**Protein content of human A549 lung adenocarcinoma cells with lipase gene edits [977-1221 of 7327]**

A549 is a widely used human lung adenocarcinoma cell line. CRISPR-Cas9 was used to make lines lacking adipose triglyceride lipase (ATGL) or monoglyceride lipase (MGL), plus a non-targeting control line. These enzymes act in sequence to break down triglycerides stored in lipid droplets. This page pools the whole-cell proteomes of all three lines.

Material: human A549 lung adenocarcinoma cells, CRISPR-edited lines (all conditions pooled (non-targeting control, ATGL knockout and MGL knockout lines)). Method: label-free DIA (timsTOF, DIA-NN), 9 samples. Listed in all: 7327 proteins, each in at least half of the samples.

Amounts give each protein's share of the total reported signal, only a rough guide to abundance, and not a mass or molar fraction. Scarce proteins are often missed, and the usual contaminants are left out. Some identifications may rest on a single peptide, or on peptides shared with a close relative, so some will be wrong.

| symbol | accession | description | share (%) | seen in |
| --- | --- | --- | --- | --- |
| RAB14 | P61106 | Ras-related protein Rab-14 | 0.017 | 9/9 |
| IGFBP5 | P24593 | Insulin-like growth factor-binding protein 5 | 0.017 | 9/9 |
| CAPZA2 | P47755 | F-actin-capping protein subunit alpha-2 | 0.017 | 9/9 |
| ARCN1 | P48444 | Coatomer subunit delta | 0.017 | 9/9 |
| ETHE1 | O95571 | Persulfide dioxygenase ETHE1, mitochondrial | 0.017 | 9/9 |
| GNAI2 | P04899 | Guanine nucleotide-binding protein G(i) subunit alpha-2 | 0.017 | 9/9 |
| PGM1 | P36871 | Phosphoglucomutase-1 | 0.017 | 9/9 |
| ABCF1 | Q8NE71 | ATP-binding cassette sub-family F member 1 | 0.017 | 9/9 |
| REXO2 | Q9Y3B8 | Oligoribonuclease, mitochondrial | 0.017 | 9/9 |
| RNF213 | Q63HN8 | E3 ubiquitin-protein ligase RNF213 | 0.017 | 9/9 |
| DPP3 | Q9NY33 | Dipeptidyl peptidase 3 | 0.017 | 9/9 |
| PCMT1 | P22061 | Protein-L-isoaspartate(D-aspartate) O-methyltransferase | 0.017 | 9/9 |
| LETM1 | O95202 | Mitochondrial proton/calcium exchanger protein | 0.017 | 9/9 |
| HMGCS1 | Q01581 | Hydroxymethylglutaryl-CoA synthase, cytoplasmic | 0.017 | 9/9 |
| VAPA | Q9P0L0 | Vesicle-associated membrane protein-associated protein A | 0.017 | 9/9 |
| RRM1 | P23921 | Ribonucleoside-diphosphate reductase large subunit | 0.017 | 9/9 |
| SRP54 | P61011 | Signal recognition particle subunit SRP54 | 0.016 | 9/9 |
| CTBP2 | P56545 | C-terminal-binding protein 2 | 0.016 | 9/9 |
| SEC22B | O75396 | Vesicle-trafficking protein SEC22b | 0.016 | 9/9 |
| TARDBP | Q13148 | TAR DNA-binding protein 43 | 0.016 | 9/9 |
| MYADM | Q96S97 | Myeloid-associated differentiation marker | 0.016 | 9/9 |
| TFG | Q92734 | Protein TFG | 0.016 | 9/9 |
| TOMM70 | O94826 | Mitochondrial import receptor subunit TOM70 | 0.016 | 9/9 |
| IPO5 | O00410 | Importin-5 | 0.016 | 9/9 |
| EMC1 | Q8N766 | ER membrane protein complex subunit 1 | 0.016 | 9/9 |
| ERP44 | Q9BS26 | Endoplasmic reticulum resident protein 44 | 0.016 | 9/9 |
| CDV3 | Q9UKY7 | Protein CDV3 homolog | 0.016 | 9/9 |
| ITGB6 | P18564 | Integrin beta-6 | 0.016 | 8/9 |
| FAM186B | Q8IYM0 | Protein FAM186B | 0.016 | 7/9 |
| UBE2K | P61086 | Ubiquitin-conjugating enzyme E2 K | 0.016 | 9/9 |
| FARSA | Q9Y285 | Phenylalanine--tRNA ligase alpha subunit | 0.016 | 9/9 |
| AIMP1 | Q12904 | Aminoacyl tRNA synthase complex-interacting multifunctional protein 1 | 0.016 | 9/9 |
| ELOC | Q15369 | Elongin-C | 0.016 | 9/9 |
| SUMO1 | P63165 | Small ubiquitin-related modifier 1 | 0.016 | 9/9 |
| NDUFS8 | O00217 | NADH dehydrogenase [ubiquinone] iron-sulfur protein 8, mitochondrial | 0.016 | 9/9 |
| MKI67 | P46013 | Proliferation marker protein Ki-67 | 0.016 | 9/9 |
| NAPA | P54920 | Alpha-soluble NSF attachment protein | 0.016 | 9/9 |
| VKORC1 | Q9BQB6 | Vitamin K epoxide reductase complex subunit 1 | 0.016 | 9/9 |
| TXNDC12 | O95881 | Thioredoxin domain-containing protein 12 | 0.016 | 9/9 |
| CSTF2 | P33240 | Cleavage stimulation factor subunit 2 | 0.016 | 9/9 |
| COPE | O14579 | Coatomer subunit epsilon | 0.016 | 9/9 |
| MYBBP1A | Q9BQG0 | Myb-binding protein 1A | 0.016 | 9/9 |
| H1-0 | P07305 | Histone H1.0 | 0.016 | 9/9 |
| SRM | P19623 | Spermidine synthase | 0.016 | 9/9 |
| TPT1 | P13693 | Translationally-controlled tumor protein | 0.016 | 9/9 |
| PFDN5 | Q99471 | Prefoldin subunit 5 | 0.016 | 9/9 |
| PES1 | O00541 | Pescadillo homolog | 0.016 | 9/9 |
| DCTN2 | Q13561 | Dynactin subunit 2 | 0.016 | 9/9 |
| SEC61A1 | P61619 | Protein transport protein Sec61 subunit alpha isoform 1 | 0.016 | 9/9 |
| EPS8L2 | Q9H6S3 | Epidermal growth factor receptor kinase substrate 8-like protein 2 | 0.016 | 9/9 |
| PCYOX1 | Q9UHG3 | Prenylcysteine oxidase 1 | 0.016 | 9/9 |
| ERLIN1 | O75477 | Erlin-1 | 0.016 | 9/9 |
| PGP | A6NDG6 | Glycerol-3-phosphate phosphatase | 0.016 | 9/9 |
| TMEM43 | Q9BTV4 | Transmembrane protein 43 | 0.016 | 9/9 |
| GLO1 | Q04760 | Lactoylglutathione lyase | 0.016 | 9/9 |
| ACOT9 | Q9Y305 | Acyl-coenzyme A thioesterase 9, mitochondrial | 0.016 | 9/9 |
| MAT2B | Q9NZL9 | Methionine adenosyltransferase 2 subunit beta | 0.016 | 9/9 |
| PUF60 | Q9UHX1 | Poly(U)-binding-splicing factor PUF60 | 0.016 | 9/9 |
| PSMD12 | O00232 | 26S proteasome non-ATPase regulatory subunit 12 | 0.016 | 9/9 |
| TMED10 | P49755 | Transmembrane emp24 domain-containing protein 10 | 0.016 | 9/9 |
| FTSJ3 | Q8IY81 | pre-rRNA 2'-O-ribose RNA methyltransferase FTSJ3 | 0.016 | 9/9 |
| DNAJC8 | O75937 | DnaJ homolog subfamily C member 8 | 0.016 | 9/9 |
| SMC4 | Q9NTJ3 | Structural maintenance of chromosomes protein 4 | 0.016 | 9/9 |
| ALYREF | Q86V81 | THO complex subunit 4 | 0.016 | 9/9 |
| PDXDC1 | Q6P996 | Pyridoxal-dependent decarboxylase domain-containing protein 1 | 0.016 | 9/9 |
| GNAS | P63092 | Guanine nucleotide-binding protein G(s) subunit alpha isoforms short | 0.016 | 9/9 |
| PIN4 | Q9Y237 | Peptidyl-prolyl cis-trans isomerase NIMA-interacting 4 | 0.016 | 9/9 |
| TMEM33 | P57088 | Transmembrane protein 33 | 0.016 | 9/9 |
| UFD1 | Q92890 | Ubiquitin recognition factor in ER-associated degradation protein 1 | 0.016 | 9/9 |
| SRPRB | Q9Y5M8 | Signal recognition particle receptor subunit beta | 0.016 | 9/9 |
| HSD17B12 | Q53GQ0 | Very-long-chain 3-oxoacyl-CoA reductase | 0.016 | 9/9 |
| PPP2R2A | P63151 | Serine/threonine-protein phosphatase 2A 55 kDa regulatory subunit B alpha isoform | 0.016 | 9/9 |
| SERPINB9 | P50453 | Serpin B9 | 0.016 | 9/9 |
| PALLD | Q8WX93 | Palladin | 0.016 | 9/9 |
| PPP3CA | Q08209 | Protein phosphatase 3 catalytic subunit alpha | 0.016 | 9/9 |
| UBE2S | Q16763 | Ubiquitin-conjugating enzyme E2 S | 0.016 | 9/9 |
| HK1 | P19367 | Hexokinase-1 | 0.016 | 9/9 |
| FHL2 | Q14192 | Four and a half LIM domains protein 2 | 0.015 | 9/9 |
| PMM2 | O15305 | Phosphomannomutase 2 | 0.015 | 9/9 |
| TCOF1 | Q13428 | Treacle protein | 0.015 | 9/9 |
| SRXN1 | Q9BYN0 | Sulfiredoxin-1 | 0.015 | 9/9 |
| PACSIN2 | Q9UNF0 | Protein kinase C and casein kinase substrate in neurons protein 2 | 0.015 | 9/9 |
| MRRF | Q96E11 | Ribosome-recycling factor, mitochondrial | 0.015 | 9/9 |
| XPO1 | O14980 | Exportin-1 | 0.015 | 9/9 |
| WARS1 | P23381 | Tryptophan--tRNA ligase, cytoplasmic | 0.015 | 9/9 |
| SAP18 | O00422 | Histone deacetylase complex subunit SAP18 | 0.015 | 9/9 |
| EPHA2 | P29317 | Ephrin type-A receptor 2 | 0.015 | 9/9 |
| LAP3 | P28838 | Cytosol aminopeptidase | 0.015 | 9/9 |
| NLN | Q9BYT8 | Neurolysin, mitochondrial | 0.015 | 9/9 |
| PPP1R12A | O14974 | Protein phosphatase 1 regulatory subunit 12A | 0.015 | 9/9 |
| DARS2 | Q6PI48 | Aspartate--tRNA ligase, mitochondrial | 0.015 | 9/9 |
| LPP | Q93052 | Lipoma-preferred partner | 0.015 | 9/9 |
| FUBP3 | Q96I24 | Far upstream element-binding protein 3 | 0.015 | 9/9 |
| YTHDF3 | Q7Z739 | YTH domain-containing family protein 3 | 0.015 | 9/9 |
| TPR | P12270 | Nucleoprotein TPR | 0.015 | 9/9 |
| ACOT13 | Q9NPJ3 | Acyl-coenzyme A thioesterase 13 | 0.015 | 9/9 |
| PAPSS2 | O95340 | Bifunctional 3'-phosphoadenosine 5'-phosphosulfate synthase 2 | 0.015 | 9/9 |
| PARN | O95453 | Poly(A)-specific ribonuclease PARN | 0.015 | 9/9 |
| RTRAF | Q9Y224 | RNA transcription, translation and transport factor protein | 0.015 | 9/9 |
| NDUFAF2 | Q8N183 | NADH dehydrogenase [ubiquinone] 1 alpha subcomplex assembly factor 2 | 0.015 | 9/9 |
| PPME1 | Q9Y570 | Protein phosphatase methylesterase 1 | 0.015 | 9/9 |
| DYNC1LI1 | Q9Y6G9 | Cytoplasmic dynein 1 light intermediate chain 1 | 0.015 | 9/9 |
| CD2BP2 | O95400 | CD2 antigen cytoplasmic tail-binding protein 2 | 0.015 | 9/9 |
| TSN | Q15631 | Translin | 0.015 | 9/9 |
| CPSF6 | Q16630 | Cleavage and polyadenylation specificity factor subunit 6 | 0.015 | 9/9 |
| SF3B5 | Q9BWJ5 | Splicing factor 3B subunit 5 | 0.015 | 9/9 |
| SH3GL1 | Q99961 | Endophilin-A2 | 0.015 | 9/9 |
| KLC1 | Q07866 | Kinesin light chain 1 | 0.015 | 9/9 |
| GNAI1 | P63096 | Guanine nucleotide-binding protein G(i) subunit alpha-1 | 0.015 | 9/9 |
| MRPL53 | Q96EL3 | Large ribosomal subunit protein mL53 | 0.015 | 9/9 |
| ERGIC1 | Q969X5 | Endoplasmic reticulum-Golgi intermediate compartment protein 1 | 0.015 | 9/9 |
| OAT | P04181 | Ornithine aminotransferase, mitochondrial | 0.015 | 9/9 |
| HGS | O14964 | Hepatocyte growth factor-regulated tyrosine kinase substrate | 0.015 | 9/9 |
| ANXA6 | P08133 | Annexin A6 | 0.015 | 9/9 |
| MBOAT7 | Q96N66 | Membrane-bound acylglycerophosphatidylinositol O-acyltransferase MBOAT7 | 0.015 | 9/9 |
| GDI1 | P31150 | Rab GDP dissociation inhibitor alpha | 0.015 | 9/9 |
| NDUFS1 | P28331 | NADH-ubiquinone oxidoreductase 75 kDa subunit, mitochondrial | 0.015 | 9/9 |
| SLC25A33 | Q9BSK2 | Solute carrier family 25 member 33 | 0.015 | 9/9 |
| RANBP2 | P49792 | E3 SUMO-protein ligase RanBP2 | 0.015 | 9/9 |
| STAU1 | O95793 | Double-stranded RNA-binding protein Staufen homolog 1 | 0.015 | 9/9 |
| RPL37A | P61513 | Large ribosomal subunit protein eL43 | 0.015 | 9/9 |
| ACAD9 | Q9H845 | Complex I assembly factor ACAD9, mitochondrial | 0.015 | 9/9 |
| THADA | Q6YHU6 | tRNA (32-2'-O)-methyltransferase regulator THADA | 0.015 | 9/9 |
| SNX2 | O60749 | Sorting nexin-2 | 0.015 | 9/9 |
| AP2A1 | O95782 | AP-2 complex subunit alpha-1 | 0.015 | 9/9 |
| ERLIN2 | O94905 | Erlin-2 | 0.015 | 9/9 |
| PTRHD1 | Q6GMV3 | Putative peptidyl-tRNA hydrolase PTRHD1 | 0.015 | 9/9 |
| ARF6 | P62330 | ADP-ribosylation factor 6 | 0.015 | 9/9 |
| PDXK | O00764 | Pyridoxal kinase | 0.015 | 9/9 |
| HSD17B4 | P51659 | Peroxisomal multifunctional enzyme type 2 | 0.015 | 9/9 |
| VRK1 | Q99986 | Serine/threonine-protein kinase VRK1 | 0.015 | 9/9 |
| HUWE1 | Q7Z6Z7 | E3 ubiquitin-protein ligase HUWE1 | 0.015 | 9/9 |
| PIR | O00625 | Pirin | 0.015 | 9/9 |
| DSG2 | Q14126 | Desmoglein-2 | 0.015 | 9/9 |
| MUC5AC | P98088 | Mucin-5AC | 0.015 | 9/9 |
| CHORDC1 | Q9UHD1 | Cysteine and histidine-rich domain-containing protein 1 | 0.015 | 9/9 |
| PSMD5 | Q16401 | 26S proteasome non-ATPase regulatory subunit 5 | 0.015 | 9/9 |
| TFAM | Q00059 | Transcription factor A, mitochondrial | 0.015 | 9/9 |
| NUDCD2 | Q8WVJ2 | NudC domain-containing protein 2 | 0.015 | 9/9 |
| TJP1 | Q07157 | Tight junction protein 1 | 0.015 | 9/9 |
| NRCAM | Q92823 | Neuronal cell adhesion molecule | 0.015 | 9/9 |
| SART1 | O43290 | U4/U6.U5 tri-snRNP-associated protein 1 | 0.015 | 9/9 |
| COPS4 | Q9BT78 | COP9 signalosome complex subunit 4 | 0.015 | 9/9 |
| FECH | P22830 | Ferrochelatase, mitochondrial | 0.015 | 9/9 |
| MBNL1 | Q9NR56 | Muscleblind-like protein 1 | 0.015 | 9/9 |
| DNAJC19 | Q96DA6 | Mitochondrial import inner membrane translocase subunit TIM14 | 0.015 | 9/9 |
| ATP6V1G1 | O75348 | V-type proton ATPase subunit G 1 | 0.014 | 9/9 |
| PRPF6 | O94906 | Pre-mRNA-processing factor 6 | 0.014 | 9/9 |
| SAFB2 | Q14151 | Scaffold attachment factor B2 | 0.014 | 9/9 |
| TUBA1A | Q71U36 | Tubulin alpha-1A chain | 0.014 | 9/9 |
| TUBB2A | Q13885 | Tubulin beta-2A chain | 0.014 | 9/9 |
| CCT6B | Q92526 | T-complex protein 1 subunit zeta-2 | 0.014 | 6/9 |
| VAMP3 | Q15836 | Vesicle-associated membrane protein 3 | 0.014 | 9/9 |
| QKI | Q96PU8 | KH domain-containing RNA-binding protein QKI | 0.014 | 9/9 |
| DDX23 | Q9BUQ8 | Probable ATP-dependent RNA helicase DDX23 | 0.014 | 9/9 |
| TTC1 | Q99614 | Tetratricopeptide repeat protein 1 | 0.014 | 9/9 |
| DDX6 | P26196 | Probable ATP-dependent RNA helicase DDX6 | 0.014 | 9/9 |
| ARAP1 | Q96P48 | Arf-GAP with Rho-GAP domain, ANK repeat and PH domain-containing protein 1 | 0.014 | 9/9 |
| SERPINB1 | P30740 | Leukocyte elastase inhibitor | 0.014 | 9/9 |
| CCAR1 | Q8IX12 | Cell division cycle and apoptosis regulator protein 1 | 0.014 | 9/9 |
| RANGAP1 | P46060 | Ran GTPase-activating protein 1 | 0.014 | 9/9 |
| BAZ1B | Q9UIG0 | Tyrosine-protein kinase BAZ1B | 0.014 | 9/9 |
| NCAPD2 | Q15021 | Condensin complex subunit 1 | 0.014 | 9/9 |
| IMPA1 | P29218 | Inositol monophosphatase 1 | 0.014 | 9/9 |
| CHP1 | Q99653 | Calcineurin B homologous protein 1 | 0.014 | 9/9 |
| RCC2 | Q9P258 | Protein RCC2 | 0.014 | 9/9 |
| RPS29 | P62273 | Small ribosomal subunit protein uS14 | 0.014 | 9/9 |
| IGF2BP3 | O00425 | Insulin-like growth factor 2 mRNA-binding protein 3 | 0.014 | 9/9 |
| RBM8A | Q9Y5S9 | RNA-binding protein 8A | 0.014 | 9/9 |
| GPX8 | Q8TED1 | Probable glutathione peroxidase 8 | 0.014 | 9/9 |
| NMT1 | P30419 | Glycylpeptide N-tetradecanoyltransferase 1 | 0.014 | 9/9 |
| ADAR | P55265 | Double-stranded RNA-specific adenosine deaminase | 0.014 | 9/9 |
| AGPS | O00116 | Alkyldihydroxyacetonephosphate synthase, peroxisomal | 0.014 | 9/9 |
| ERO1A | Q96HE7 | ERO1-like protein alpha | 0.014 | 9/9 |
| GPS1 | Q13098 | COP9 signalosome complex subunit 1 | 0.014 | 9/9 |
| AK1 | P00568 | Adenylate kinase isoenzyme 1 | 0.014 | 9/9 |
| H1-10 | Q92522 | Histone H1.10 | 0.014 | 9/9 |
| EIF3J | O75822 | Eukaryotic translation initiation factor 3 subunit J | 0.014 | 9/9 |
| PFDN6 | O15212 | Prefoldin subunit 6 | 0.014 | 9/9 |
| RALB | P11234 | Ras-related protein Ral-B | 0.014 | 9/9 |
| CYB5R3 | P00387 | NADH-cytochrome b5 reductase 3 | 0.014 | 9/9 |
| RPS6KA3 | P51812 | Ribosomal protein S6 kinase alpha-3 | 0.014 | 9/9 |
| AHCYL1 | O43865 | S-adenosylhomocysteine hydrolase-like protein 1 | 0.014 | 9/9 |
| IARS2 | Q9NSE4 | Isoleucine--tRNA ligase, mitochondrial | 0.014 | 9/9 |
| HNRNPA0 | Q13151 | Heterogeneous nuclear ribonucleoprotein A0 | 0.014 | 9/9 |
| MTHFD1L | Q6UB35 | Monofunctional C1-tetrahydrofolate synthase, mitochondrial | 0.014 | 9/9 |
| MTREX | P42285 | Exosome RNA helicase MTR4 | 0.014 | 9/9 |
| XPO7 | Q9UIA9 | Exportin-7 | 0.014 | 9/9 |
| SF3B4 | Q15427 | Splicing factor 3B subunit 4 | 0.014 | 9/9 |
| SEPHS1 | P49903 | Selenide, water dikinase 1 | 0.014 | 9/9 |
| CD99 | P14209 | CD99 antigen | 0.014 | 9/9 |
| VMA21 | Q3ZAQ7 | Vacuolar ATPase assembly integral membrane protein VMA21 | 0.014 | 9/9 |
| CLPTM1 | O96005 | Putative lipid scramblase CLPTM1 | 0.014 | 9/9 |
| PTPA | Q15257 | Serine/threonine-protein phosphatase 2A activator | 0.014 | 9/9 |
| NTPCR | Q9BSD7 | Cancer-related nucleoside-triphosphatase | 0.014 | 9/9 |
| ALDH18A1 | P54886 | Delta-1-pyrroline-5-carboxylate synthase | 0.014 | 9/9 |
| ACADM | P11310 | Medium-chain specific acyl-CoA dehydrogenase, mitochondrial | 0.014 | 9/9 |
| SNX5 | Q9Y5X3 | Sorting nexin-5 | 0.014 | 9/9 |
| MIEN1 | Q9BRT3 | Migration and invasion enhancer 1 | 0.014 | 9/9 |
| PSMD14 | O00487 | 26S proteasome non-ATPase regulatory subunit 14 | 0.014 | 9/9 |
| HDAC1 | Q13547 | Histone deacetylase 1 | 0.014 | 9/9 |
| DPYSL3 | Q14195 | Dihydropyrimidinase-related protein 3 | 0.014 | 9/9 |
| BCCIP | Q9P287 | BRCA2 and CDKN1A-interacting protein | 0.014 | 9/9 |
| DNAJC9 | Q8WXX5 | DnaJ homolog subfamily C member 9 | 0.014 | 9/9 |
| CRK | P46108 | Adapter molecule crk | 0.014 | 9/9 |
| ENAH | Q8N8S7 | Protein enabled homolog | 0.014 | 9/9 |
| ATP6V1E1 | P36543 | V-type proton ATPase subunit E 1 | 0.014 | 9/9 |
| NT5C2 | P49902 | Cytosolic purine 5'-nucleotidase | 0.014 | 9/9 |
| PMPCB | O75439 | Mitochondrial-processing peptidase subunit beta | 0.014 | 9/9 |
| SEC61B | P60468 | Protein transport protein Sec61 subunit beta | 0.014 | 9/9 |
| EIF3I | Q13347 | Eukaryotic translation initiation factor 3 subunit I | 0.013 | 9/9 |
| DLAT | P10515 | Dihydrolipoyllysine-residue acetyltransferase component of pyruvate dehydrogenase complex, mitochondrial | 0.013 | 9/9 |
| THRAP3 | Q9Y2W1 | Thyroid hormone receptor-associated protein 3 | 0.013 | 9/9 |
| ENSA | O43768 | Alpha-endosulfine | 0.013 | 9/9 |
| RAB35 | Q15286 | Ras-related protein Rab-35 | 0.013 | 9/9 |
| COX6B1 | P14854 | Cytochrome c oxidase subunit 6B1 | 0.013 | 9/9 |
| PSMF1 | Q92530 | Proteasome inhibitor PI31 subunit | 0.013 | 9/9 |
| NOMO1 | Q15155 | BOS complex subunit NOMO1 | 0.013 | 9/9 |
| LRRC47 | Q8N1G4 | Leucine-rich repeat-containing protein 47 | 0.013 | 9/9 |
| CPD | O75976 | Carboxypeptidase D | 0.013 | 9/9 |
| SDHB | P21912 | Succinate dehydrogenase [ubiquinone] iron-sulfur subunit, mitochondrial | 0.013 | 9/9 |
| RHOG | P84095 | Rho-related GTP-binding protein RhoG | 0.013 | 9/9 |
| PDLIM7 | Q9NR12 | PDZ and LIM domain protein 7 | 0.013 | 9/9 |
| UBE2E2 | Q96LR5 | Ubiquitin-conjugating enzyme E2 E2 | 0.013 | 9/9 |
| BAG2 | O95816 | BAG family molecular chaperone regulator 2 | 0.013 | 9/9 |
| GSPT1 | P15170 | Eukaryotic peptide chain release factor GTP-binding subunit ERF3A | 0.013 | 9/9 |
| SNX1 | Q13596 | Sorting nexin-1 | 0.013 | 9/9 |
| CISD2 | Q8N5K1 | CDGSH iron-sulfur domain-containing protein 2 | 0.013 | 9/9 |
| GNAI3 | P08754 | Guanine nucleotide-binding protein G(i) subunit alpha-3 | 0.013 | 9/9 |
| NIPSNAP2 | O75323 | Protein NipSnap homolog 2 | 0.013 | 9/9 |
| UBL5 | Q9BZL1 | Ubiquitin-like protein 5 | 0.013 | 9/9 |
| UFM1 | P61960 | Ubiquitin-fold modifier 1 | 0.013 | 9/9 |
| NUP155 | O75694 | Nuclear pore complex protein Nup155 | 0.013 | 9/9 |
| CKAP5 | Q14008 | Cytoskeleton-associated protein 5 | 0.013 | 9/9 |
| NDUFB3 | O43676 | NADH dehydrogenase [ubiquinone] 1 beta subcomplex subunit 3 | 0.013 | 9/9 |
| COX7C | P15954 | Cytochrome c oxidase subunit 7C, mitochondrial | 0.013 | 9/9 |
| SUCLG2 | Q96I99 | Succinate--CoA ligase [GDP-forming] subunit beta, mitochondrial | 0.013 | 9/9 |
| ALDH1B1 | P30837 | Aldehyde dehydrogenase X, mitochondrial | 0.013 | 9/9 |
| GPRC5A | Q8NFJ5 | Retinoic acid-induced protein 3 | 0.013 | 9/9 |
| BAG6 | P46379 | Large proline-rich protein BAG6 | 0.013 | 9/9 |
| UBE2Z | Q9H832 | Ubiquitin-conjugating enzyme E2 Z | 0.013 | 9/9 |
| NEDD8 | Q15843 | Ubiquitin-like protein NEDD8 | 0.013 | 9/9 |
| TOP2B | Q02880 | DNA topoisomerase 2-beta | 0.013 | 9/9 |
| UQCRB | P14927 | Cytochrome b-c1 complex subunit 7 | 0.013 | 9/9 |
| STT3A | P46977 | Dolichyl-diphosphooligosaccharide--protein glycosyltransferase subunit STT3A | 0.013 | 9/9 |